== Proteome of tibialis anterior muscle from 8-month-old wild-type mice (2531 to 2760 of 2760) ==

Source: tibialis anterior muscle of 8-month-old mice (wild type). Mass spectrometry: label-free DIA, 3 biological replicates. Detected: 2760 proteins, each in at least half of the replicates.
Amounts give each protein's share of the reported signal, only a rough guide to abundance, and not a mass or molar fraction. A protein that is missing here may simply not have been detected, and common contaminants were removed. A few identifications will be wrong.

* Gimap4 GTPase IMAP family member 4 — 3.6 ppm, seen in 2 of 3
* Nudt13 NAD(P)H pyrophosphatase NUDT13, mitochondrial — 3.6 ppm, seen in 2 of 3
* Rrbp1 Ribosome-binding protein 1 — 3.6 ppm
* Rnf170 E3 ubiquitin-protein ligase RNF170 — 3.6 ppm
* Ache Acetylcholinesterase — 3.6 ppm
* Tubb6 Tubulin beta-6 chain — 3.6 ppm
* Arrb1 Beta-arrestin-1 — 3.6 ppm
* Arfgap1 ADP-ribosylation factor GTPase-activating protein 1 — 3.6 ppm
* Spag7 Sperm-associated antigen 7 — 3.5 ppm
* Ddx21 Nucleolar RNA helicase 2 — 3.5 ppm
* Rap1b Ras-related protein Rap-1b — 3.5 ppm
* Hnrnpf Heterogeneous nuclear ribonucleoprotein F — 3.5 ppm
* Nherf2 Na(+)/H(+) exchange regulatory cofactor NHE-RF2 — 3.5 ppm
* Mrpl53 Large ribosomal subunit protein mL53 — 3.5 ppm
* Ahsa2 Activator of 90 kDa heat shock protein ATPase homolog 2 — 3.5 ppm, seen in 2 of 3
* Ccpg1 Cell cycle progression protein 1 — 3.5 ppm
* Tbcd Tubulin-specific chaperone D — 3.5 ppm
* Mpp1 55 kDa erythrocyte membrane protein — 3.5 ppm
* Atg9a Autophagy-related protein 9A — 3.5 ppm
* Fxn Frataxin, mitochondrial — 3.4 ppm
* Ergic3 Endoplasmic reticulum-Golgi intermediate compartment protein 3 — 3.4 ppm
* Smarcc1/Smarcc2 SWI/SNF complex subunit SMARCC1 — 3.4 ppm
* Ubr1 E3 ubiquitin-protein ligase UBR1 — 3.4 ppm
* Atg7 Ubiquitin-like modifier-activating enzyme ATG7 — 3.4 ppm
* Mrpl15 Large ribosomal subunit protein uL15m — 3.4 ppm, seen in 2 of 3
* Npl N-acetylneuraminate lyase — 3.4 ppm
* Paox Peroxisomal N(1)-acetyl-spermine/spermidine oxidase — 3.4 ppm, seen in 2 of 3
* Nup93 Nuclear pore complex protein Nup93 — 3.4 ppm
* Psme4 Proteasome activator complex subunit 4 — 3.4 ppm
* Tnmd Tenomodulin — 3.4 ppm
* Ppp2r5b Serine/threonine-protein phosphatase 2A 56 kDa regulatory subunit beta isoform — 3.4 ppm, seen in 2 of 3
* Ube2v2 Ubiquitin-conjugating enzyme E2 variant 2 — 3.3 ppm
* Sbf1 Myotubularin-related protein 5 — 3.3 ppm
* Ipo4 Importin-4 — 3.3 ppm
* Wbp2 WW domain-binding protein 2 — 3.3 ppm
* Mrpl44 Large ribosomal subunit protein mL44 — 3.3 ppm
* Ptbp2 Polypyrimidine tract-binding protein 2 — 3.3 ppm, seen in 2 of 3
* Srrm2 Serine/arginine repetitive matrix protein 2 — 3.3 ppm
* Cdc123 Translation initiation factor eIF2 assembly protein — 3.3 ppm
* Ablim1 Actin-binding LIM protein 1 — 3.3 ppm
* Abcb10 ATP-binding cassette sub-family B member 10, mitochondrial — 3.3 ppm
* Dcps m7GpppX diphosphatase — 3.3 ppm
* Vwf von Willebrand factor — 3.3 ppm
* Rcan1 Calcipressin-1 — 3.3 ppm
* Raly RNA-binding protein Raly — 3.3 ppm
* Sec31a Protein transport protein Sec31A — 3.3 ppm, seen in 2 of 3
* Skt Sickle tail protein — 3.3 ppm
* Niban2 Protein Niban 2 — 3.3 ppm
* Snrpa U1 small nuclear ribonucleoprotein A — 3.3 ppm
* Popdc1 Popeye domain-containing protein 1 — 3.3 ppm, seen in 2 of 3
* Stat3 Signal transducer and activator of transcription 3 — 3.2 ppm, seen in 2 of 3
* Atl3 Atlastin-3 — 3.2 ppm
* Emc9 ER membrane protein complex subunit 9 — 3.2 ppm, seen in 2 of 3
* Slc29a1 Equilibrative nucleoside transporter 1 — 3.2 ppm
* Smpd2 Sphingomyelin phosphodiesterase 2 — 3.2 ppm
* Flot1 Flotillin-1 — 3.2 ppm
* Tpd52l1 Tumor protein D53 — 3.2 ppm
* Egfr Epidermal growth factor receptor — 3.2 ppm, seen in 2 of 3
* Zer1 Protein zer-1 homolog — 3.2 ppm
* Ranbp2 E3 SUMO-protein ligase RanBP2 — 3.2 ppm
* Clint1 Clathrin interactor 1 — 3.2 ppm, seen in 2 of 3
* Saraf Store-operated calcium entry-associated regulatory factor — 3.1 ppm
* Mrps31 Small ribosomal subunit protein mS31 — 3.1 ppm, seen in 2 of 3
* Rpl22l1 Ribosomal protein eL22-like 1 — 3.1 ppm, seen in 2 of 3
* Stk38l Serine/threonine-protein kinase 38-like — 3.1 ppm
* FAM120A Constitutive coactivator of PPAR-gamma-like protein 1 — 3.1 ppm
* Hars2 Histidine--tRNA ligase, mitochondrial — 3.1 ppm
* Tmcc1 Transmembrane and coiled-coil domains protein 1 — 3.1 ppm
* Sf3b1 Splicing factor 3B subunit 1 — 3.1 ppm
* Vta1 Vacuolar protein sorting-associated protein VTA1 homolog — 3.1 ppm
* Ckap4 Cytoskeleton-associated protein 4 — 3.1 ppm
* Arhgef10l Rho guanine nucleotide exchange factor 10-like protein — 3.1 ppm
* Kcmf1 E3 ubiquitin-protein ligase KCMF1 — 3.1 ppm
* Ubap2 Ubiquitin-associated protein 2 — 3.1 ppm
* Ppie Peptidyl-prolyl cis-trans isomerase E — 3.1 ppm, seen in 2 of 3
* C8g Complement component C8 gamma chain — 3 ppm, seen in 2 of 3
* Atp6v1d V-type proton ATPase subunit D — 3 ppm
* Mknk1 MAP kinase-interacting serine/threonine-protein kinase 1 — 3 ppm, seen in 2 of 3
* Slc25a22 Mitochondrial glutamate carrier 1 — 3 ppm
* Sec24a Protein transport protein Sec24A — 3 ppm, seen in 2 of 3
* Pfkp ATP-dependent 6-phosphofructokinase, platelet type — 3 ppm
* Cuedc2 CUE domain-containing protein 2 — 3 ppm
* Dhrs1 Dehydrogenase/reductase SDR family member 1 — 2.9 ppm
* Tbc1d15 TBC1 domain family member 15 — 2.9 ppm
* Ppp2r5e Serine/threonine-protein phosphatase 2A 56 kDa regulatory subunit epsilon isoform — 2.9 ppm
* Pakap PALM2-AKAP2 fusion protein — 2.9 ppm
* Gbp3 Guanylate-binding protein 3 — 2.9 ppm
* Gucy1b1 Guanylate cyclase soluble subunit beta-1 — 2.9 ppm, seen in 2 of 3
* Rbfox2 RNA binding protein fox-1 homolog 2 — 2.9 ppm
* Aamp Angio-associated migratory protein — 2.9 ppm, seen in 2 of 3
* Cd93 Complement component C1q receptor — 2.9 ppm, seen in 2 of 3
* Mfge8 Lactadherin — 2.9 ppm
* Epn2 Epsin-2 — 2.9 ppm
* Gbf1 Golgi-specific brefeldin A-resistance guanine nucleotide exchange factor 1 — 2.9 ppm, seen in 2 of 3
* Cbx3 Chromobox protein homolog 3 — 2.9 ppm
* Serf2 Small EDRK-rich factor 2 — 2.9 ppm
* Atp6v0a1 V-type proton ATPase 116 kDa subunit a 1 — 2.8 ppm, seen in 2 of 3
* Kank2 KN motif and ankyrin repeat domain-containing protein 2 — 2.8 ppm
* Snap29 Synaptosomal-associated protein 29 — 2.8 ppm
* Nudt8 Mitochondrial coenzyme A diphosphatase NUDT8 — 2.8 ppm
* Rars2 Probable arginine--tRNA ligase, mitochondrial — 2.8 ppm
* Tbl2 Transducin beta-like protein 2 — 2.8 ppm
* Entpd1 Ectonucleoside triphosphate diphosphohydrolase 1 — 2.8 ppm
* Snx6 Sorting nexin-6 — 2.8 ppm
* Tpbgl Trophoblast glycoprotein-like — 2.7 ppm
* Stk24 Serine/threonine-protein kinase 24 — 2.7 ppm
* Hspa4l Heat shock 70 kDa protein 4L — 2.7 ppm
* Klhl22 Kelch-like protein 22 — 2.7 ppm, seen in 2 of 3
* Eif4g3 Eukaryotic translation initiation factor 4 gamma 3 — 2.7 ppm
* Dnajc7 DnaJ homolog subfamily C member 7 — 2.7 ppm
* Gosr2 Golgi SNAP receptor complex member 2 — 2.7 ppm, seen in 2 of 3
* Ston2 Stonin-2 — 2.7 ppm, seen in 2 of 3
* Snrnp70 U1 small nuclear ribonucleoprotein 70 kDa — 2.7 ppm
* Eftud2 116 kDa U5 small nuclear ribonucleoprotein component — 2.6 ppm
* Cpeb4/Cpeb3/Cpeb2 Cytoplasmic polyadenylation element-binding protein 4 — 2.6 ppm
* Nde1/Ndel1 Nuclear distribution protein nudE homolog 1 — 2.6 ppm, seen in 2 of 3
* Git2 ARF GTPase-activating protein GIT2 — 2.6 ppm
* Usp19 Ubiquitin carboxyl-terminal hydrolase 19 — 2.6 ppm
* Ciapin1 Anamorsin — 2.6 ppm, seen in 2 of 3
* Septin9 Septin-9 — 2.6 ppm
* Mrpl11 Large ribosomal subunit protein uL11m — 2.6 ppm, seen in 2 of 3
* Smim26 Gene model 561, (NCBI) — 2.6 ppm, seen in 2 of 3
* Abcb6 ATP-binding cassette sub-family B member 6 — 2.6 ppm, seen in 2 of 3
* Dnaja1 DnaJ homolog subfamily A member 1 — 2.5 ppm
* Mrps18a Large ribosomal subunit protein mL66 — 2.5 ppm
* Sirt3 NAD-dependent protein deacetylase sirtuin-3 — 2.5 ppm, seen in 2 of 3
* Atp2b4 Plasma membrane calcium-transporting ATPase 4 — 2.5 ppm, seen in 2 of 3
* Pycr3 Pyrroline-5-carboxylate reductase 3 — 2.5 ppm, seen in 2 of 3
* Chmp2a Charged multivesicular body protein 2a — 2.5 ppm
* Atxn10 Ataxin-10 — 2.5 ppm
* Rnmt mRNA cap guanine-N(7) methyltransferase — 2.5 ppm
* Nup205 Nucleoporin 205 — 2.5 ppm
* Ctsz Cathepsin Z — 2.4 ppm
* Slk STE20-like serine/threonine-protein kinase — 2.4 ppm
* Mfsd3 Major facilitator superfamily domain-containing protein 3 — 2.4 ppm
* Clasp1 CLIP-associating protein 1 — 2.4 ppm
* Vasp Vasodilator-stimulated phosphoprotein — 2.4 ppm, seen in 2 of 3
* Ighv10-3 Immunoglobulin heavy variable V10-3 — 2.4 ppm, seen in 2 of 3
* Ube4a Ubiquitin conjugation factor E4 A — 2.4 ppm, seen in 2 of 3
* Stam Signal transducing adapter molecule 1 — 2.4 ppm
* Ank2 Ankyrin-2 — 2.4 ppm
* Igkv2-137 Immunoglobulin kappa chain variable 2-137 — 2.4 ppm, seen in 2 of 3
* Pir Pirin — 2.3 ppm
* Phyh Phytanoyl-CoA dioxygenase, peroxisomal — 2.3 ppm, seen in 2 of 3
* Prkg1 cGMP-dependent protein kinase 1 — 2.3 ppm
* Dennd4c DENN domain-containing protein 4C — 2.3 ppm
* Usp7 Ubiquitin carboxyl-terminal hydrolase 7 — 2.3 ppm, seen in 2 of 3
* Rab9a Ras-related protein Rab-9A — 2.3 ppm, seen in 2 of 3
* C7 Complement component C7 — 2.3 ppm, seen in 2 of 3
* Alg5 Dolichyl-phosphate beta-glucosyltransferase — 2.3 ppm, seen in 2 of 3
* Ubqln4 Ubiquilin-4 — 2.3 ppm, seen in 2 of 3
* Ist1 IST1 homolog — 2.3 ppm
* Rab8b Ras-related protein Rab-8B — 2.3 ppm
* Cab39l Calcium-binding protein 39-like — 2.3 ppm, seen in 2 of 3
* Ptp4a2 Protein tyrosine phosphatase type IVA 2 — 2.2 ppm, seen in 2 of 3
* Emc10 ER membrane protein complex subunit 10 — 2.2 ppm, seen in 2 of 3
* Scpep1 Retinoid-inducible serine carboxypeptidase — 2.2 ppm
* Stub1 E3 ubiquitin-protein ligase CHIP — 2.2 ppm, seen in 2 of 3
* Plgrkt Plasminogen receptor (KT) — 2.2 ppm, seen in 2 of 3
* Pnpla7 Patatin-like phospholipase domain-containing protein 7 — 2.2 ppm
* Mstn Growth/differentiation factor 8 — 2.2 ppm, seen in 2 of 3
* Chchd6 MICOS complex subunit Mic25 — 2.2 ppm
* Copz1 Coatomer subunit zeta-1 — 2.1 ppm, seen in 2 of 3
* Kti12 Protein KTI12 homolog — 2.1 ppm, seen in 2 of 3
* Slc25a24 Mitochondrial adenyl nucleotide antiporter SLC25A24 — 2.1 ppm, seen in 2 of 3
* Glrx5 Glutaredoxin-related protein 5, mitochondrial — 2.1 ppm
* Ccdc6 Coiled-coil domain-containing protein 6 — 2.1 ppm
* Orm2 Alpha-1-acid glycoprotein 2 — 2.1 ppm, seen in 2 of 3
* Eif2b4 Translation initiation factor eIF2B subunit delta — 2.1 ppm, seen in 2 of 3
* Borcs5 BLOC-1-related complex subunit 5 — 2.1 ppm, seen in 2 of 3
* Coasy Bifunctional coenzyme A synthase — 2.1 ppm
* Tpd52 Tumor protein D52 — 2 ppm
* Dgat1 Diacylglycerol O-acyltransferase 1 — 2 ppm
* Tbx15 T-box transcription factor TBX15 — 2 ppm, seen in 2 of 3
* Rnf14 E3 ubiquitin-protein ligase RNF14 — 2 ppm, seen in 2 of 3
* Tmem30a Cell cycle control protein 50A — 2 ppm
* Pex11b Peroxisomal membrane protein 11B — 2 ppm
* Eif2b2 Translation initiation factor eIF2B subunit beta — 2 ppm, seen in 2 of 3
* Lrrfip1 Leucine-rich repeat flightless-interacting protein 1 — 2 ppm
* Tial1 Nucleolysin TIAR — 1.9 ppm
* Hypk Huntingtin-interacting protein K — 1.9 ppm, seen in 2 of 3
* Uqcc3 Ubiquinol-cytochrome-c reductase complex assembly factor 3 — 1.9 ppm, seen in 2 of 3
* Lrrc14b Leucine-rich repeat-containing protein 14B — 1.9 ppm, seen in 2 of 3
* Colgalt1 Procollagen galactosyltransferase 1 — 1.9 ppm
* Dpp4 Dipeptidyl peptidase 4 — 1.9 ppm, seen in 2 of 3
* Txn2 Thioredoxin, mitochondrial — 1.9 ppm, seen in 2 of 3
* Mrpl3 Large ribosomal subunit protein uL3m — 1.8 ppm
* Srpk3 SRSF protein kinase 3 — 1.8 ppm, seen in 2 of 3
* Cmpk2 UMP-CMP kinase 2, mitochondrial — 1.8 ppm, seen in 2 of 3
* Mbl2 Mannose-binding protein C — 1.8 ppm, seen in 2 of 3
* Bag1 BAG family molecular chaperone regulator 1 — 1.8 ppm, seen in 2 of 3
* Stradb STE20-related kinase adapter protein beta — 1.8 ppm, seen in 2 of 3
* Zc3h15 Zinc finger CCCH domain-containing protein 15 — 1.7 ppm
* Cyfip1 Cytoplasmic FMR1-interacting protein 1 — 1.7 ppm, seen in 2 of 3
* Mdga1 MAM domain-containing glycosylphosphatidylinositol anchor protein 1 — 1.7 ppm, seen in 2 of 3
* Psmf1 Proteasome inhibitor PI31 subunit — 1.7 ppm, seen in 2 of 3
* Sf3a3 Splicing factor 3A subunit 3 — 1.7 ppm
* Cnn2 Calponin-2 — 1.6 ppm
* Rdh13 Retinol dehydrogenase 13 — 1.6 ppm
* Dnajb6 DnaJ homolog subfamily B member 6 — 1.6 ppm, seen in 2 of 3
* Dnajb2 DnaJ homolog subfamily B member 2 — 1.6 ppm, seen in 2 of 3
* Prkaa1 5'-AMP-activated protein kinase catalytic subunit alpha-1 — 1.5 ppm
* Phospho2 Pyridoxal phosphate phosphatase PHOSPHO2 — 1.5 ppm, seen in 2 of 3
* Rbm39 RNA-binding protein 39 — 1.5 ppm, seen in 2 of 3
* Lrrc57 Leucine-rich repeat-containing protein 57 — 1.4 ppm, seen in 2 of 3
* Slc27a4 Long-chain fatty acid transport protein 4 — 1.4 ppm, seen in 2 of 3
* Snrpa1 U2 small nuclear ribonucleoprotein A' — 1.4 ppm, seen in 2 of 3
* Sil1 Nucleotide exchange factor SIL1 — 1.4 ppm, seen in 2 of 3
* Luc7l2 Putative RNA-binding protein Luc7-like 2 — 1.4 ppm
* Ipo9 Importin-9 — 1.4 ppm
* Agt Angiotensinogen — 1.4 ppm, seen in 2 of 3
* S100a9 Protein S100-A9 — 1.3 ppm
* Rcn3 Reticulocalbin-3 — 1.3 ppm
* C8b Complement component C8 beta chain — 1.3 ppm, seen in 2 of 3
* Trappc9 Trafficking protein particle complex subunit 9 — 1.3 ppm
* Exoc4 Exocyst complex component 4 — 1.3 ppm, seen in 2 of 3
* Sh3bgrl Adapter Sh3bgrl — 1.2 ppm, seen in 2 of 3
* Fasn Fatty acid synthase — 1.2 ppm
* Smarca5 SWI/SNF-related matrix-associated actin-dependent regulator of chromatin subfamily A member 5 — 1.1 ppm, seen in 2 of 3
* Slc8a3 Sodium/calcium exchanger 3 — 1.1 ppm, seen in 2 of 3
* Lmod2 Leiomodin-2 — 0.96 ppm, seen in 2 of 3
* Agps Alkyldihydroxyacetonephosphate synthase, peroxisomal — 0.88 ppm, seen in 2 of 3
* Tmem223 Transmembrane protein 223 — 0.84 ppm
* Tcea3 Transcription elongation factor A protein 3 — 0.81 ppm, seen in 2 of 3
* Asb16 Ankyrin repeat and SOCS box protein 16 — 0.78 ppm, seen in 2 of 3
* Smc3 Structural maintenance of chromosomes protein 3 — 0.75 ppm, seen in 2 of 3
* Tgfb1i1 Transforming growth factor beta-1-induced transcript 1 protein — 0.73 ppm, seen in 2 of 3
* Sephs2 Selenide, water dikinase 2 — 0.72 ppm, seen in 2 of 3
* Celf1 CUGBP Elav-like family member 1 — 0.72 ppm, seen in 2 of 3
* Spcs2 Signal peptidase complex subunit 2 — 0.7 ppm, seen in 2 of 3